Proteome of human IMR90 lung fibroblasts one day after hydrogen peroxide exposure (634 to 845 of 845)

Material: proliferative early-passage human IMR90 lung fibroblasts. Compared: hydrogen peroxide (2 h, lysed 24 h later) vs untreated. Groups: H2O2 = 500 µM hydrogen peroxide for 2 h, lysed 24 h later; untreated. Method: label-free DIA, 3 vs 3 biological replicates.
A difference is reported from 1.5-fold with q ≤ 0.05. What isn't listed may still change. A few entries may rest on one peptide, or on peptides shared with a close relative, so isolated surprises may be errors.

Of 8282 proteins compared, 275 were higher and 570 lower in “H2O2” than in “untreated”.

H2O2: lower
Large ribosomal subunit protein uL30m (MRPL30): 1.8×, 3/3 agree; DNA polymerase alpha catalytic subunit (POLA1): 1.8×, 3/3 agree; Y+L amino acid transporter 2 (SLC7A6): 1.8×, 3/3 agree; Nidogen-2 (NID2): 1.8×, 3/3 agree; LIM and senescent cell antigen-like-containing domain protein 2 (LIMS2): 1.8×, 3/3 agree; CTD small phosphatase-like protein 2 (CTDSPL2): 1.8×, 3/3 agree; Receptor-type tyrosine-protein phosphatase S (PTPRS): 1.8×, 3/3 agree; PAS domain-containing serine/threonine-protein kinase (PASK): 1.8×, 3/3 agree; Large ribosomal subunit protein bL28m (MRPL28): 1.8×, 3/3 agree; Twisted gastrulation protein homolog 1 (TWSG1): 1.8×, 3/3 agree; Protein Spindly (SPDL1): 1.8×, 3/3 agree; COUP transcription factor 1 (NR2F1): 1.8×, 3/3 agree; Protein FAM133B (FAM133B): 1.8×, 2/2 agree; Integral membrane protein DGCR2/IDD (DGCR2): 1.8×, 3/3 agree; PMS1 protein homolog 1 (PMS1): 1.7×, 3/3 agree; Muscarinic acetylcholine receptor M2 (CHRM2): 1.7×, 3/3 agree; Thyrotropin-releasing hormone-degrading ectoenzyme (TRHDE): 1.7×, 3/3 agree; Pentraxin-related protein PTX3 (PTX3): 1.7×, 3/3 agree; Rho-related BTB domain-containing protein 3 (RHOBTB3): 1.7×, 3/3 agree; Small ribosomal subunit protein mS25 (MRPS25): 1.7×, 3/3 agree; Matrix metalloproteinase-9 (MMP9): 1.7×, 3/3 agree; Palmitoyltransferase ZDHHC20 (ZDHHC20): 1.7×, 3/3 agree; Ubiquinone biosynthesis protein COQ9, mitochondrial (COQ9): 1.7×, 3/3 agree; Homeobox protein Hox-A5 (HOXA5): 1.7×, 3/3 agree; SH2 domain-containing protein 4A (SH2D4A): 1.7×, 3/3 agree; Leiomodin-1 (LMOD1): 1.7×, 3/3 agree; Selenoprotein M (SELENOM): 1.7×, 3/3 agree; Ras GTPase-activating-like protein IQGAP3 (IQGAP3): 1.7×, 3/3 agree; UPF0235 protein C15orf40 (C15orf40): 1.7×, 3/3 agree; Fatty acyl-CoA reductase 1 (FAR1): 1.7×, 3/3 agree.
Cysteine-rich motor neuron 1 protein (CRIM1): 1.7×, 3/3 agree; Helicase-like transcription factor (HLTF): 1.7×, 3/3 agree; Large ribosomal subunit protein uL1m (MRPL1): 1.7×, 3/3 agree; Integral membrane protein 2B (ITM2B): 1.7×, 3/3 agree; Deoxyhypusine hydroxylase (DOHH): 1.7×, 3/3 agree; Integrin alpha-7 (ITGA7): 1.7×, 3/3 agree; Protein C10 (C12orf57): 1.7×, 3/3 agree; Carbonic anhydrase 12 (CA12): 1.7×, 3/3 agree; Lysophosphatidic acid receptor 1 (LPAR1): 1.7×, 3/3 agree; Vascular endothelial zinc finger 1 (VEZF1): 1.7×, 3/3 agree; Large ribosomal subunit protein mL48 (MRPL48): 1.7×, 3/3 agree; Histone H1.1 (H1-1): 1.7×, 3/3 agree; Methylcrotonoyl-CoA carboxylase subunit alpha, mitochondrial (MCCC1): 1.7×, 3/3 agree; Large ribosomal subunit protein bL27m (MRPL27): 1.7×, 3/3 agree; Large ribosomal subunit protein mL42 (MRPL42): 1.7×, 3/3 agree; Small ribosomal subunit protein mS34 (MRPS34): 1.7×, 3/3 agree; Pyruvate carboxylase, mitochondrial (PC): 1.7×, 3/3 agree; Cytochrome b (MT-CYB): 1.7×, 3/3 agree; Lysine-specific demethylase RSBN1L (RSBN1L): 1.7×, 3/3 agree; Protocadherin-18 (PCDH18): 1.7×, 3/3 agree; Friend leukemia integration 1 transcription factor (FLI1): 1.7×, 3/3 agree; Epsilon-sarcoglycan (SGCE): 1.7×, 2/2 agree; Filamin A-interacting protein 1-like (FILIP1L): 1.7×, 3/3 agree; Bifunctional 3'-5' exonuclease/ATP-dependent helicase WRN (WRN): 1.7×, 3/3 agree; CD99 antigen-like protein 2 (CD99L2): 1.7×, 3/3 agree; Kinesin-like protein KIF14 (KIF14): 1.7×, 3/3 agree; 5-cytosine rRNA methyltransferase NSUN4 (NSUN4): 1.7×, 3/3 agree; Small ribosomal subunit protein mS39 (PTCD3): 1.7×, 3/3 agree; Ephrin type-B receptor 4 (EPHB4): 1.7×, 3/3 agree; Cadherin-11 (CDH11): 1.7×, 3/3 agree.
Pyruvate dehydrogenase E1 component subunit alpha, somatic form, mitochondrial (PDHA1): 1.7×, 3/3 agree; Nucleobindin-2 (NUCB2): 1.7×, 3/3 agree; Kinesin-like protein KIF15 (KIF15): 1.7×, 3/3 agree; Plakophilin-4 (PKP4): 1.7×, 3/3 agree; Trifunctional enzyme subunit beta, mitochondrial (HADHB): 1.7×, 3/3 agree; Lysosomal-associated transmembrane protein 4A (LAPTM4A): 1.7×, 3/3 agree; Cytochrome c oxidase subunit 1 (MT-CO1): 1.7×, 3/3 agree; Mitochondrial mRNA pseudouridine synthase RPUSD3 (RPUSD3): 1.7×, 3/3 agree; E3 ubiquitin-protein ligase RNF19A (RNF19A): 1.7×, 2/2 agree; Lactadherin (MFGE8): 1.7×, 3/3 agree; Gap junction alpha-1 protein (GJA1): 1.7×, 3/3 agree; Small ribosomal subunit protein uS7m (MRPS7): 1.7×, 3/3 agree; Protocadherin Fat 1 (FAT1): 1.7×, 3/3 agree; Glutamine synthetase (GLUL): 1.7×, 3/3 agree; DNA topoisomerase 2-binding protein 1 (TOPBP1): 1.7×, 3/3 agree; Presequence protease, mitochondrial (PITRM1): 1.6×, 3/3 agree; Serine--tRNA ligase, mitochondrial (SARS2): 1.6×, 3/3 agree; Centromere protein F (CENPF): 1.6×, 2/2 agree; Testis-expressed protein 30 (TEX30): 1.6×, 3/3 agree; Medium-chain acyl-CoA ligase ACSF2, mitochondrial (ACSF2): 1.6×, 3/3 agree; Dermatan-sulfate epimerase-like protein (DSEL): 1.6×, 3/3 agree; Telomere-associated protein RIF1 (RIF1): 1.6×, 3/3 agree; Large ribosomal subunit protein mL63 (MRPL57): 1.6×, 3/3 agree; F-box/WD repeat-containing protein 8 (FBXW8): 1.6×, 3/3 agree; 4-hydroxyphenylpyruvate dioxygenase-like protein (HPDL): 1.6×, 3/3 agree; Kinetochore protein Spc24 (SPC24): 1.6×, 3/3 agree; Transmembrane protein 59 (TMEM59): 1.6×, 3/3 agree; Nuclear transcription factor Y subunit alpha (NFYA): 1.6×, 3/3 agree; Small G protein signaling modulator 3 (SGSM3): 1.6×, 2/2 agree; LIM domain transcription factor LMO4 (LMO4): 1.6×, 3/3 agree.
Methylthioribose-1-phosphate isomerase (MRI1): 1.6×, 3/3 agree; 2-oxoisovalerate dehydrogenase subunit alpha, mitochondrial (BCKDHA): 1.6×, 3/3 agree; Laminin subunit beta-2 (LAMB2): 1.6×, 3/3 agree; Cyclin-dependent kinase 1 (CDK1): 1.6×, 3/3 agree; Tuftelin (TUFT1): 1.6×, 3/3 agree; Large ribosomal subunit protein uL2m (MRPL2): 1.6×, 3/3 agree; Amyloid-beta precursor protein (APP): 1.6×, 3/3 agree; Lysyl oxidase homolog 1 (LOXL1): 1.6×, 3/3 agree; Retinoic acid receptor RXR-alpha (RXRA): 1.6×, 3/3 agree; Stearoyl-CoA desaturase 5 (SCD5): 1.6×, 3/3 agree; NADH-ubiquinone oxidoreductase chain 4 (MT-ND4): 1.6×, 3/3 agree; Cohesin subunit SA-1 (STAG1): 1.6×, 3/3 agree; MSL complex subunit 3 (MSL3): 1.6×, 3/3 agree; NAD-dependent malic enzyme, mitochondrial (ME2): 1.6×, 3/3 agree; Rho GTPase-activating protein 29 (ARHGAP29): 1.6×, 3/3 agree; Large ribosomal subunit protein uL3m (MRPL3): 1.6×, 3/3 agree; Ectonucleotide pyrophosphatase/phosphodiesterase family member 1 (ENPP1): 1.6×, 3/3 agree; Solute carrier family 12 member 2 (SLC12A2): 1.6×, 3/3 agree; L-2-hydroxyglutarate dehydrogenase, mitochondrial (L2HGDH): 1.6×, 3/3 agree; DNA replication complex GINS protein SLD5 (GINS4): 1.6×, 3/3 agree; Histone-lysine N-methyltransferase NSD3 (NSD3): 1.6×, 3/3 agree; DNA replication complex GINS protein PSF2 (GINS2): 1.6×, 3/3 agree; SPARC (SPARC): 1.6×, 3/3 agree; Medium-chain specific acyl-CoA dehydrogenase, mitochondrial (ACADM): 1.6×, 3/3 agree; Alpha-ketoglutarate-dependent dioxygenase FTO (FTO): 1.6×, 3/3 agree; Leukocyte receptor cluster member 1 (LENG1): 1.6×, 3/3 agree; Protein FAM162B (FAM162B): 1.6×, 3/3 agree; Isopentenyl-diphosphate Delta-isomerase 1 (IDI1): 1.6×, 3/3 agree; Condensin complex subunit 1 (NCAPD2): 1.6×, 3/3 agree; Glutamyl-tRNA(Gln) amidotransferase subunit B, mitochondrial (GATB): 1.6×, 3/3 agree.
tRNA methyltransferase 10 homolog C (TRMT10C): 1.6×, 3/3 agree; Reelin (RELN): 1.6×, 3/3 agree; Teneurin-3 (TENM3): 1.6×, 3/3 agree; Uridine-cytidine kinase 1 (UCK1): 1.6×, 3/3 agree; Structural maintenance of chromosomes protein 4 (SMC4): 1.6×, 3/3 agree; Transducin-like enhancer protein 4 (TLE4): 1.6×, 3/3 agree; Hippocampus abundant transcript-like protein 1 (MFSD14B): 1.6×, 3/3 agree; Type-1 angiotensin II receptor (AGTR1): 1.6×, 3/3 agree; Metalloreductase STEAP3 (STEAP3): 1.6×, 3/3 agree; Proteinase-activated receptor 3 (F2RL2): 1.6×, 2/2 agree; Short-chain specific acyl-CoA dehydrogenase, mitochondrial (ACADS): 1.6×, 3/3 agree; Mitochondrial inner membrane m-AAA protease component AFG3L2 (AFG3L2): 1.6×, 3/3 agree; Low-density lipoprotein receptor-related protein 5 (LRP5): 1.6×, 2/2 agree; ATP synthase mitochondrial F1 complex assembly factor 1 (ATPAF1): 1.6×, 3/3 agree; CUGBP Elav-like family member 2 (CELF2): 1.6×, 3/3 agree; Leucine-rich repeat-containing protein 15 (LRRC15): 1.6×, 3/3 agree; Basement membrane-specific heparan sulfate proteoglycan core protein (HSPG2): 1.6×, 3/3 agree; Transmembrane protein 131-like (TMEM131L): 1.6×, 3/3 agree; [Pyruvate dehydrogenase [acetyl-transferring]]-phosphatase 1, mitochondrial (PDP1): 1.6×, 3/3 agree; Ephrin type-A receptor 4 (EPHA4): 1.6×, 3/3 agree; Protein Shroom3 (SHROOM3): 1.6×, 3/3 agree; Leucine-rich repeat transmembrane protein FLRT2 (FLRT2): 1.6×, 3/3 agree; Zinc finger protein 830 (ZNF830): 1.6×, 3/3 agree; Replication factor C subunit 1 (RFC1): 1.6×, 3/3 agree; Sister chromatid cohesion protein DCC1 (DSCC1): 1.6×, 3/3 agree; Calcium/calmodulin-dependent protein kinase type IV (CAMK4): 1.6×, 3/3 agree; Lathosterol oxidase (SC5D): 1.6×, 3/3 agree; Pyruvate dehydrogenase E1 component subunit beta, mitochondrial (PDHB): 1.6×, 3/3 agree; Keratin, type I cytoskeletal 19 (KRT19): 1.5×, 3/3 agree; Arf-GAP with SH3 domain, ANK repeat and PH domain-containing protein 3 (ASAP3): 1.5×, 3/3 agree.
Zinc finger MYM-type protein 3 (ZMYM3): 1.5×, 3/3 agree; Acyl-coenzyme A thioesterase 9, mitochondrial (ACOT9): 1.5×, 3/3 agree; Large ribosomal subunit protein mL39 (MRPL39): 1.5×, 3/3 agree; WW domain-binding protein 4 (WBP4): 1.5×, 3/3 agree; Neurogenic locus notch homolog protein 3 (NOTCH3): 1.5×, 3/3 agree; DNA replication complex GINS protein PSF1 (GINS1): 1.5×, 3/3 agree; Replication factor C subunit 4 (RFC4): 1.5×, 3/3 agree; Ubiquitin-like protein 7 (UBL7): 1.5×, 3/3 agree; Serine/threonine-protein kinase VRK1 (VRK1): 1.5×, 3/3 agree; Aconitate hydratase, mitochondrial (ACO2): 1.5×, 3/3 agree; Phosphatidylcholine:ceramide cholinephosphotransferase 1 (SGMS1): 1.5×, 3/3 agree; Large ribosomal subunit protein mL46 (MRPL46): 1.5×, 3/3 agree; Utrophin (UTRN): 1.5×, 3/3 agree; Xaa-Arg dipeptidase (PM20D2): 1.5×, 3/3 agree; Alpha-aminoadipic semialdehyde synthase, mitochondrial (AASS): 1.5×, 3/3 agree; Tax1-binding protein 1 (TAX1BP1): 1.5×, 3/3 agree; DNA-directed RNA polymerase III subunit RPC7-like (POLR3GL): 1.5×, 3/3 agree; Large ribosomal subunit protein mL43 (MRPL43): 1.5×, 3/3 agree; Lysyl oxidase homolog 2 (LOXL2): 1.5×, 3/3 agree; Atrial natriuretic peptide receptor 3 (NPR3): 1.5×, 3/3 agree; Platelet-derived growth factor receptor alpha (PDGFRA): 1.5×, 3/3 agree; Muskelin (MKLN1): 1.5×, 3/3 agree; Peptidyl-glycine alpha-amidating monooxygenase (PAM): 1.5×, 3/3 agree; Nardilysin (NRDC): 1.5×, 3/3 agree; Guanine nucleotide-binding protein subunit beta-like protein 1 (GNB1L): 1.5×, 3/3 agree; Succinate--CoA ligase [ADP/GDP-forming] subunit alpha, mitochondrial (SUCLG1): 1.5×, 3/3 agree; Pyrroline-5-carboxylate reductase 1, mitochondrial (PYCR1): 1.5×, 3/3 agree; Evolutionarily conserved signaling intermediate in Toll pathway, mitochondrial (ECSIT): 1.5×, 3/3 agree; Large ribosomal subunit protein bL35m (MRPL35): 1.5×, 3/3 agree; Zinc finger protein 318 (ZNF318): 1.5×, 3/3 agree.
NADH dehydrogenase [ubiquinone] 1 alpha subcomplex subunit 5 (NDUFA5): 1.5×, 3/3 agree; USP6 N-terminal-like protein (USP6NL): 1.5×, 3/3 agree; Pleckstrin homology-like domain family B member 2 (PHLDB2): 1.5×, 3/3 agree; tRNA dimethylallyltransferase (TRIT1): 1.5×, 3/3 agree; NADH dehydrogenase [ubiquinone] flavoprotein 1, mitochondrial (NDUFV1): 1.5×, 3/3 agree; Acyl-CoA (8-3)-desaturase (FADS1): 1.5×, 3/3 agree; Spectrin beta chain, non-erythrocytic 2 (SPTBN2): 1.5×, 3/3 agree; Cytoplasmic dynein 2 intermediate chain 2 (DYNC2I2): 1.5×, 3/3 agree; Phospholipid-transporting ATPase IC (ATP8B1): 1.5×, 3/3 agree; Receptor-type tyrosine-protein phosphatase F (PTPRF): 1.5×, 3/3 agree; KH domain-containing RNA-binding protein QKI (QKI): 1.5×, 3/3 agree; DNA mismatch repair protein Mlh1 (MLH1): 1.5×, 3/3 agree; Influenza virus NS1A-binding protein (IVNS1ABP): 1.5×, 3/3 agree; Interferon-induced transmembrane protein 3 (IFITM3): 1.5×, 3/3 agree; Putative E3 ubiquitin-protein ligase UBR7 (UBR7): 1.5×, 3/3 agree; Ribonucleoside-diphosphate reductase large subunit (RRM1): 1.5×, 3/3 agree; Alanine--tRNA ligase, mitochondrial (AARS2): 1.5×, 3/3 agree; Membrane-associated guanylate kinase, WW and PDZ domain-containing protein 2 (MAGI2): 1.5×, 3/3 agree; DNA replication complex GINS protein PSF3 (GINS3): 1.5×, 3/3 agree; Hepatocyte growth factor activator serine protease (HGFAC): 1.5×, 3/3 agree; DDB1- and CUL4-associated factor 15 (DCAF15): 1.5×, 3/3 agree; DNA replication licensing factor MCM2 (MCM2): 1.5×, 3/3 agree; Activity-dependent neuroprotector homeobox protein 2 (ADNP2): 1.5×, 3/3 agree; Carboxypeptidase A4 (CPA4): 1.5×, 3/3 agree; Solute carrier family 2, facilitated glucose transporter member 10 (SLC2A10): 1.5×, 3/3 agree; Persulfide dioxygenase ETHE1, mitochondrial (ETHE1): 1.5×, 3/3 agree; Acyl-coenzyme A thioesterase THEM4 (THEM4): 1.5×, 3/3 agree; Replication factor C subunit 3 (RFC3): 1.5×, 3/3 agree; 45 kDa calcium-binding protein (SDF4): 1.5×, 3/3 agree; Pre-mRNA-splicing factor 18 (PRPF18): 1.5×, 3/3 agree.
Craniofacial development protein 1 (CFDP1): 1.5×, 3/3 agree; DNA replication licensing factor MCM5 (MCM5): 1.5×, 3/3 agree.